# DSC2 – Desmocollin 2 in Sus scrofa

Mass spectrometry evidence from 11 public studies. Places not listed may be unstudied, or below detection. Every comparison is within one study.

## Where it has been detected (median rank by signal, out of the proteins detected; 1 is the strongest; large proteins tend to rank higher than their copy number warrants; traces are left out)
duodenum — #680 of 3500 (1 study)
distal colon — #680 of 3200 (1 study)
jejunum — #750 of 3500 (1 study)
stomach fundus — #680 of 2400 (1 study)
cecum — #1200 of 3500 (1 study)
proximal colon — #1400 of 3500 (1 study)
pancreatic ductal organoids — #2200 of 8300 (1 study)
stomach pylorus — #1400 of 3000 (1 study)
ileum — #1500 of 3300 (1 study)
heart left ventricle — #1600 of 3500 (1 study)
anterior pituitary cells — #2100 of 6400 (1 study)
heart — #1400 of 2400 (1 study)
pancreas — #2600 of 6500 (2 studies, 2000 to 3200)
endometrium — #2500 of 5100 (1 study)
lung — #3600 of 6100 (1 study)
lung — #3200 of 4600 (1 study)

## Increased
meningitis caused by Streptococcus suis vs healthy, in saliva of weaned male Large White piglets: 1.5x (n=10)